# TGGT1_315250 – putative GAMM1 protein, Toxoplasma gondii [transcript=TGGT1_315250-t26_1]

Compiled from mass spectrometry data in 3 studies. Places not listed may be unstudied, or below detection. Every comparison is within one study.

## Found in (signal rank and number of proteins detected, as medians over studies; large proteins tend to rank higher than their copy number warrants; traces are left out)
cultured cells — #1400 of 2600 (1 study)
tachyzoites — #2000 of 4800 (2 studies, 1700 to 2300)

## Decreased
Toxoplasma gondii GT1 tachyzoites purified from infected human foreskin fibroblast cultures | iron depletion (deferoxamine) vs control | 1.5-fold (n=3)